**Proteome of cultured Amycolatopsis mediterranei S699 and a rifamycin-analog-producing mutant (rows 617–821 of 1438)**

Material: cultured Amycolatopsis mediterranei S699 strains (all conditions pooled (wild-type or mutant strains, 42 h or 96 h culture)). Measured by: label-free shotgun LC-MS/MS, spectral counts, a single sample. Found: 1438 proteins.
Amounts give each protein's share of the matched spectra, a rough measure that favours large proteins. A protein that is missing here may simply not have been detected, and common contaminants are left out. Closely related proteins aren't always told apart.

| rank | gene | accession | name | amount (%) |
| --- | --- | --- | --- | --- |
| 617 | RAM_34335 | G0FYN0 | Phosphoglycerate mutase | 0.032 |
| 618 | secF | G0FTI6 | Protein-export membrane protein SecF | 0.032 |
| 619 | AMED_9020 | A0A0H3DLY1 | Glycine cleavage T protein | 0.032 |
| 620 | tyrS | A0A0H3DCL4 | Tyrosine--tRNA ligase | 0.032 |
| 621 | AMED_3429 | A0A0H3D2M4 | Bacterial bifunctional deaminase-reductase C-terminal domain-containing protein | 0.032 |
| 622 | rifF | A0A0H3CUX7 | N-acetyltransferase/amide synthase | 0.032 |
| 623 | AMED_7873 | A0A0H3DIS2 | Arylmalonate decarboxylase | 0.032 |
| 624 | RAM_40945 | G0FKI7 | Phosphoglycerate mutase | 0.032 |
| 625 | AMED_1688 | A0A0H3CZY3 | DUF397 domain-containing protein | 0.032 |
| 626 | AMED_1698 | A0A0H3CZZ4 | 5-oxopent-3-ene-1,2,5-tricarboxylate decarboxylase | 0.032 |
| 627 | RAM_02320 | G0FKY5 | Ykud domain-containing protein | 0.032 |
| 628 | RAM_32345 | G0FJY1 | Uncharacterized protein | 0.032 |
| 629 | rpmI | A0A0H3D9W9 | 50S ribosomal protein L35 | 0.032 |
| 630 | RAM_47995 | G0G1G5 | Chromosome partitioning protein ParA | 0.032 |
| 631 | kynA | A0A0H3DG95 | Tryptophan 2,3-dioxygenase | 0.03 |
| 632 | AMED_3157 | A0A0H3D5Z6 | Peptidase M48 domain-containing protein | 0.03 |
| 633 | AMED_7982 | A0A0H3DG57 | Uncharacterized protein | 0.03 |
| 634 | RAM_42385 | G0FWV8 | Multidrug ABC transporter ATPase | 0.03 |
| 635 | rplU | A0A0H3DDX6 | 50S ribosomal protein L21 | 0.03 |
| 636 | map | A0A0H3CZS9 | Methionine aminopeptidase | 0.03 |
| 637 | pdxS | A0A0H3D8V6 | Pyridoxal 5'-phosphate synthase subunit PdxS | 0.03 |
| 638 | murC | A0A0H3DAE7 | UDP-N-acetylmuramate--L-alanine ligase | 0.03 |
| 639 | AMED_9009 | A0A0H3DLX1 | DUF2993 domain-containing protein | 0.03 |
| 640 | AMED_6230 | A0A0H3DAC9 | Condensation domain-containing protein involved in non-ribosomal peptide synthesis | 0.03 |
| 641 | AMED_0788 | A0A0H3CWC2 | Two-component system response regulator | 0.03 |
| 642 | trpC | A0A0H3D185 | Indole-3-glycerol phosphate synthase | 0.03 |
| 643 | RAM_29985 | G0FTN0 | Uncharacterized protein | 0.03 |
| 644 | RAM_43265 | G0G193 | Fructokinase | 0.029 |
| 645 | qcrB | A0A0H3D1D1 | Ubiquinol-cytochrome c reductase cytochrome b subunit | 0.029 |
| 646 | RAM_01465 | G0G8G5 | Anti-sigma factor | 0.029 |
| 647 | hpt | A0A0H3DIE3 | Hypoxanthine phosphoribosyltransferase | 0.029 |
| 648 | AMED_4468 | A0A0H3D843 | Polyketide cyclase/dehydrase | 0.029 |
| 649 | RAM_00680 | G0G6W1 | Two-component system response regulator | 0.029 |
| 650 | sepF | G0FLB2 | Cell division protein SepF | 0.029 |
| 651 | nuoD | A0A0H3CVN5 | NADH-quinone oxidoreductase subunit D | 0.029 |
| 652 | AMED_2250 | A0A0H3D1H0 | Nitrilase/cyanide hydratase and apolipoprotein N-acyltransferase | 0.029 |
| 653 | rsmB | A0A0H3D1N6 | Ribosomal RNA small subunit methyltransferase B | 0.029 |
| 654 | hit | A0A0H3DDQ0 | Protein kinase C inhibitor | 0.029 |
| 655 | AMED_8093 | A0A0H3DGH1 | Beta-lactamase-like protein | 0.029 |
| 656 | rpmD | A0A0H3CWT1 | 50S ribosomal protein L30 | 0.029 |
| 657 | RAM_46500 | G0FRY1 | ABC transporter substrate-binding protein | 0.029 |
| 658 | ileS | A0A0H3D3M4 | Isoleucine--tRNA ligase | 0.029 |
| 659 | AMED_8853 | A0A0H3DLG2 | Penicillin binding protein | 0.029 |
| 660 | RAM_38040 | G0FWN6 | Glycosyl transferase | 0.029 |
| 661 | AMED_5440 | A0A0H3D870 | O-methyltransferase family protein | 0.027 |
| 662 | RAM_45270 | G0G7L0 | Uncharacterized protein | 0.027 |
| 663 | rplR | G0FUW4 | 50S ribosomal protein L18 | 0.027 |
| 664 | argF | A0A0H3DAY0 | Ornithine carbamoyltransferase | 0.027 |
| 665 | hisG | A0A0H3D6N9 | ATP phosphoribosyltransferase | 0.027 |
| 666 | AMED_2975 | A0A0H3D5H6 | Oxidoreductase | 0.027 |
| 667 | RAM_27020 | G0FTJ4 | Probable transcriptional regulatory protein RAM_27020 | 0.027 |
| 668 | secY | A0A0H3CX63 | Protein translocase subunit SecY | 0.027 |
| 669 | trkA | A0A0H3D4I8 | Trk system potassium uptake protein TrkA | 0.027 |
| 670 | cysS | G0G5L1 | Cysteine--tRNA ligase | 0.027 |
| 671 | AMED_1215 | A0A0H3CY68 | Glutamine-dependent NAD(+) synthetase | 0.027 |
| 672 | RAM_35590 | G0G3U3 | LacI family transcriptional regulator | 0.027 |
| 673 | AMED_4732 | A0A0H3D8U9 | Dolichol-phosphate mannosyltransferase | 0.027 |
| 674 | livG | A0A0H3DCE2 | ATPase component of ABC-type branched-chain amino acid transport system | 0.027 |
| 675 | dapA | G0FJX4 | 4-hydroxy-tetrahydrodipicolinate synthase | 0.027 |
| 676 | AMED_6013 | A0A0H3DDR4 | ADP-ribose pyrophosphatase | 0.027 |
| 677 | nagD | A0A0H3DH38 | NagD protein | 0.027 |
| 678 | AMED_9154 | A0A0H3DKW9 | Secreted protein | 0.027 |
| 679 | AMED_6670 | A0A0H3DCG7 | NADPH:quinone reductase and related Zn-dependent oxidoreductase | 0.027 |
| 680 | AMED_9015 | A0A0H3DLX6 | UPF0678 fatty acid-binding protein-like protein AMED_9015 | 0.027 |
| 681 | RAM_26685 | G0FQU6 | Uncharacterized protein | 0.027 |
| 682 | RAM_03010 | G0FS26 | MaoC-like dehydratase | 0.027 |
| 683 | RAM_45380 | G0G7N0 | Uncharacterized protein | 0.027 |
| 684 | RAM_41390 | G0FNS0 | Uncharacterized protein | 0.027 |
| 685 | AMED_1159 | A0A0H3CYG5 | Activator of Hsp90 ATPase homologue 1/2-like C-terminal domain-containing protein | 0.027 |
| 686 | argJ | A0A0H3DDT9 | Arginine biosynthesis bifunctional protein ArgJ | 0.027 |
| 687 | arcA | G0G6X6 | Arginine deiminase | 0.026 |
| 688 | AMED_0242 | A0A0H3CVK0 | Cysteine desulfurase | 0.026 |
| 689 | hisF | A0A0H3D1K1 | Imidazole glycerol phosphate synthase subunit HisF | 0.026 |
| 690 | AMED_2874 | A0A0H3D555 | Diguanylate cyclase/phosphodiesterase | 0.026 |
| 691 | RAM_16410 | G0FPL4 | Phospholipase C | 0.026 |
| 692 | RAM_14405 | G0FHZ2 | Metal-sulfur cluster biosynthetic protein | 0.026 |
| 693 | RAM_43660 | G0G2Z1 | Phenazine biosynthesis PhzC/PhzF protein | 0.026 |
| 694 | RAM_41475 | G0FRJ7 | Uncharacterized protein | 0.026 |
| 695 | uvrD | A0A0H3CWD1 | ATP-dependent DNA helicase | 0.026 |
| 696 | AMED_7396 | A0A0H3DDU2 | Capsular polysaccharide biosynthesis protein | 0.026 |
| 697 | pup | A0A0H3D7N4 | Prokaryotic ubiquitin-like protein Pup | 0.026 |
| 698 | AMED_3724 | A0A0H3D3G1 | Threonine dehydrogenase and related Zn-dependent dehydrogenase | 0.026 |
| 699 | carA | A0A0H3D0U3 | Carbamoyl-phosphate synthase small chain | 0.026 |
| 700 | AMED_9272 | A0A0H3DJC1 | Two-component system response regulator | 0.026 |
| 701 | AMED_4649 | A0A0H3D8L9 | Methyltransferase type 12 | 0.026 |
| 702 | ptsI | A0A0H3D888 | Phosphotransferase system EI component | 0.026 |
| 703 | RAM_31010 | G0FYK2 | Peptidase | 0.026 |
| 704 | RAM_47910 | G0G1E8 | Uncharacterized protein | 0.026 |
| 705 | RAM_14620 | G0FI35 | Pyridoxamine 5'-phosphate oxidase | 0.026 |
| 706 | RAM_23005 | G0FJE3 | Cyclopropane-fatty-acyl-phospholipid synthase | 0.026 |
| 707 | RAM_21035 | G0FME7 | Uncharacterized protein | 0.024 |
| 708 | dnaX | A0A0H3DLL6 | DNA polymerase III subunit gamma/tau | 0.024 |
| 709 | AMED_0236 | A0A0H3CVV2 | Uncharacterized protein | 0.024 |
| 710 | infA | G0FUX3 | Translation initiation factor IF-1 | 0.024 |
| 711 | RAM_43915 | G0G490 | Cold shock protein | 0.024 |
| 712 | AMED_9134 | A0A0H3DKV1 | Putative fructose transport system kinase | 0.024 |
| 713 | AMED_0222 | A0A0H3CVH9 | Luciferase family protein | 0.024 |
| 714 | AMED_6917 | A0A0H3DEI4 | Periplasmic substrate-binding component of ABC-type sugar transport system | 0.024 |
| 715 | ppiB | A0A0H3D2W2 | Peptidyl-prolyl cis-trans isomerase | 0.024 |
| 716 | nusB | A0A0H3D2S4 | N utilization substance protein B homolog | 0.024 |
| 717 | lexA | A0A0H3D1N3 | LexA repressor | 0.024 |
| 718 | nrdR | A0A0H3CZV5 | Transcriptional repressor NrdR | 0.024 |
| 719 | AMED_8871 | A0A0H3DK19 | Organic hydroperoxide resistance protein | 0.024 |
| 720 | RAM_25440 | G0G061 | Enoyl-CoA hydratase | 0.024 |
| 721 | AMED_0097 | A0A0H3CX62 | ATPase component of ABC-type proline/glycine betaine transport system | 0.024 |
| 722 | pheA | A0A0H3CVQ3 | Prephenate dehydratase | 0.024 |
| 723 | RAM_13250 | G0G8Z9 | Uncharacterized protein | 0.024 |
| 724 | AMED_0776 | A0A0H3CZ84 | Mycothiol-dependent maleylpyruvate isomerase | 0.024 |
| 725 | purC | A0A0H3CZB8 | Phosphoribosylaminoimidazole-succinocarboxamide synthase | 0.024 |
| 726 | lysS | A0A0H3DJP7 | Lysine--tRNA ligase | 0.024 |
| 727 | RAM_30625 | G0FWA4 | NAD-dependent aldehyde dehydrogenase | 0.024 |
| 728 | RAM_39805 | G0G463 | Dihydroxyacetone kinase, DhaK subunit | 0.024 |
| 729 | AMED_0746 | A0A0H3CZ54 | Fatty-acyl-CoA synthase | 0.024 |
| 730 | RAM_04820 | G0G1N6 | Acetyl/propionyl-CoA carboxylase, carboxyltransferase subunit | 0.024 |
| 731 | Q7BUE3 | Q7BUE3 | RifS | 0.024 |
| 732 | AMED_7404 | A0A0H3DG68 | Amine oxidase domain-containing protein | 0.024 |
| 733 | AMED_8067 | A0A0H3DFY7 | Beta-lactamase class B | 0.024 |
| 734 | AMED_5032 | A0A0H3D943 | ABC transport system substrate-binding protein | 0.024 |
| 735 | AMED_7784 | A0A0H3DH28 | SUA5/YciO/YrdC/YwlC family protein | 0.024 |
| 736 | rsfS | G0FYN1 | Ribosomal silencing factor RsfS | 0.024 |
| 737 | RAM_12240 | G0G7A0 | Uncharacterized protein | 0.023 |
| 738 | AMED_0395 | A0A0H3CUA7 | Beta-lactamase class B | 0.023 |
| 739 | AMED_3121 | A0A0H3D411 | Anti-sigma factor antagonist | 0.023 |
| 740 | RAM_30925 | G0FYI5 | Uncharacterized protein | 0.023 |
| 741 | RAM_46430 | G0FRW7 | Aldehyde dehydrogenase | 0.023 |
| 742 | cysG | A0A0H3D727 | Uroporphyrin-III C-methyltransferase/precorrin-2 dehydrogenase/sirohydrochlorin ferrochelatase | 0.023 |
| 743 | AMED_2873 | A0A0H3D3C7 | Peroxiredoxin Q/BCP | 0.023 |
| 744 | allB | A0A0H3D0Q2 | L-hydantoinase/allantoinase | 0.023 |
| 745 | AMED_0121 | A0A0H3CV86 | Flagellar basal body-associated protein FliL | 0.023 |
| 746 | AMED_7804 | A0A0H3DH46 | Microsomal epoxide hydrolase | 0.023 |
| 747 | coxA | A0A0H3DGX3 | Cytochrome c oxidase subunit 1 | 0.023 |
| 748 | AMED_9192 | A0A0H3DJM8 | Putative oxidoreductase | 0.023 |
| 749 | AMED_0229 | A0A0H3CTT5 | Short-chain dehydrogenase | 0.023 |
| 750 | RAM_30780 | G0FYF6 | TrkA domain-containing protein | 0.023 |
| 751 | RAM_35440 | G0G2L4 | Carnitine O-acetyltransferase | 0.023 |
| 752 | AMED_5842 | A0A0H3DBD6 | Xylose isomerase-like protein | 0.023 |
| 753 | AMED_0552 | A0A0H3CUS0 | Oxidoreductase | 0.023 |
| 754 | RAM_47535 | G0FZD3 | Uncharacterized protein | 0.023 |
| 755 | argG | G0FXU2 | Argininosuccinate synthase | 0.023 |
| 756 | RAM_32785 | G0FN63 | Uncharacterized protein | 0.023 |
| 757 | AMED_5237 | A0A0H3D7N6 | PPE family domain-containing protein | 0.023 |
| 758 | RAM_08885 | G0FPG4 | Alpha/beta hydrolase | 0.023 |
| 759 | mmsA | A0A0H3DCD6 | Methylmalonate-semialdehyde dehydrogenase | 0.023 |
| 760 | rbfA | A0A0H3DAM6 | Ribosome-binding factor A | 0.023 |
| 761 | paaE | A0A0H3D1K5 | Phenylacetic acid degradation oxidoreductase | 0.023 |
| 762 | rph | A0A0H3DGU8 | Ribonuclease PH | 0.023 |
| 763 | aroC | A0A0H3D4T4 | Chorismate synthase | 0.023 |
| 764 | AMED_1449 | A0A0H3CY57 | ECF subfamily RNA polymerase sigma-24 factor | 0.023 |
| 765 | RAM_34930 | G0G0T9 | Uncharacterized protein | 0.021 |
| 766 | secD | A0A0H3DBS7 | Protein translocase subunit SecD | 0.021 |
| 767 | RAM_08785 | G0FPE4 | 1-acyl-sn-glycerol-3-phosphate acyltransferase | 0.021 |
| 768 | AMED_3003 | A0A0H3D3K7 | MT0933-like antitoxin protein | 0.021 |
| 769 | RAM_35290 | G0G2I4 | Uncharacterized protein | 0.021 |
| 770 | rbpA | G0FT85 | RNA polymerase-binding protein RbpA | 0.021 |
| 771 | AMED_5235 | A0A0H3DA92 | YbaB/EbfC DNA-binding family protein | 0.021 |
| 772 | alc | A0A0H3D0A2 | Probable allantoicase | 0.021 |
| 773 | RAM_36155 | G0G547 | Adenosylcobinamide kinase/adenosylcobinamide-phosphate guanylyltransferase | 0.021 |
| 774 | trpA | A0A0H3CZL4 | Tryptophan synthase alpha chain | 0.021 |
| 775 | sigB | A0A0H3CTZ4 | RNA polymerase sigma factor | 0.021 |
| 776 | hemB | A0A0H3CYF5 | Delta-aminolevulinic acid dehydratase | 0.021 |
| 777 | RAM_25435 | G0G060 | Acetyl-CoA synthetase | 0.021 |
| 778 | moxR | A0A0H3CWD7 | MoxR-like ATPase | 0.02 |
| 779 | AMED_1022 | A0A0H3CXQ8 | F420-0:gamma-glutamyl ligase | 0.02 |
| 780 | metH | A0A0H3DBI4 | 5-methyltetrahydrofolate--homocysteine methyltransferase | 0.02 |
| 781 | AMED_0779 | A0A0H3CXD4 | Threonine dehydrogenase and related Zn-dependent dehydrogenase | 0.02 |
| 782 | AMED_0458 | A0A0H3CW76 | Oxidoreductase | 0.02 |
| 783 | RAM_31500 | G0G263 | Branched-chain amino acid ABC transporter ATPase | 0.02 |
| 784 | rpoS | A0A0H3D4F2 | RNA polymerase sigma factor | 0.02 |
| 785 | RAM_47505 | G0FZC7 | Multidrug ABC transporter ATPase | 0.02 |
| 786 | AMED_7981 | A0A0H3DFJ9 | Lipoprotein | 0.02 |
| 787 | scpB | A0A0H3DCJ2 | Segregation and condensation protein B | 0.02 |
| 788 | RAM_44680 | G0G6K5 | Antibiotic biosynthesis monooxygenase | 0.02 |
| 789 | trpB | A0A0H3D3F9 | Tryptophan synthase beta chain | 0.02 |
| 790 | AMED_9276 | A0A0H3DMQ1 | Short-chain dehydrogenase | 0.02 |
| 791 | AMED_2687 | A0A0H3D2M3 | Dipeptidyl-peptidase 4 | 0.02 |
| 792 | AMED_0238 | A0A0H3CXK2 | Glycosyltransferase | 0.02 |
| 793 | RAM_47430 | G0FZB2 | Uncharacterized protein | 0.02 |
| 794 | AMED_2663 | A0A0H3D4N0 | Thioredoxin | 0.02 |
| 795 | RAM_00975 | G0G7Q5 | Aminotransferase class-III | 0.02 |
| 796 | RAM_46710 | G0FUK2 | Uncharacterized protein | 0.02 |
| 797 | trpE | A0A0H3D0E7 | Anthranilate synthase component 1 | 0.02 |
| 798 | ndk | A0A0H3DBU9 | Nucleoside diphosphate kinase | 0.02 |
| 799 | AMED_2674 | A0A0H3D0N4 | Asp23/Gls24 family envelope stress response protein | 0.02 |
| 800 | AMED_1191 | A0A0H3D0G4 | SPOR domain-containing protein | 0.02 |
| 801 | cobU | A0A0H3DCX0 | Nicotinate-nucleotide--dimethylbenzimidazole phosphoribosyltransferase | 0.02 |
| 802 | murI | A0A0H3DIB5 | Glutamate racemase | 0.02 |
| 803 | moeA | A0A0H3DKM3 | Molybdopterin biosynthesis protein MoeA | 0.02 |
| 804 | RAM_30640 | G0FWA7 | Probable 5-dehydro-4-deoxyglucarate dehydratase | 0.02 |
| 805 | RAM_05575 | G0G4M8 | MaoC-like dehydratase | 0.02 |
| 806 | murE | G0G3M4 | UDP-N-acetylmuramoyl-L-alanyl-D-glutamate--2,6-diaminopimelate ligase | 0.018 |
| 807 | thiG | G0G4B1 | Thiazole synthase | 0.018 |
| 808 | RAM_13060 | G0G8W1 | rRNA/tRNA methylase | 0.018 |
| 809 | recN | A0A0H3DC34 | DNA repair protein RecN | 0.018 |
| 810 | RAM_39720 | G0G446 | Alpha/beta hydrolase | 0.018 |
| 811 | dnaJ | A0A0H3DKX7 | Chaperone protein DnaJ | 0.018 |
| 812 | RAM_34780 | G0G0Q9 | Uncharacterized protein | 0.018 |
| 813 | RAM_41755 | G0FRQ3 | Uncharacterized protein | 0.018 |
| 814 | betA | A0A0H3DGN2 | Choline dehydrogenase | 0.018 |
| 815 | AMED_4912 | A0A0H3D9C4 | TesB-like acyl-CoA thioesterase 5 | 0.018 |
| 816 | AMED_2361 | A0A0H3D1J8 | Permease component of ABC-type amino acid transport system | 0.018 |
| 817 | AMED_4899 | A0A0H3D6M5 | Aldo/keto reductase | 0.018 |
| 818 | chlD | A0A0H3DEZ0 | Magnesium chelatase subunit ChlD | 0.018 |
| 819 | AMED_8946 | A0A0H3DK86 | Cell division FtsK/SpoIIIE | 0.018 |
| 820 | sdhB | A0A0H3CXK1 | Succinate dehydrogenase iron-sulfur protein | 0.018 |
| 821 | obg | A0A0H3DBT8 | GTPase Obg | 0.018 |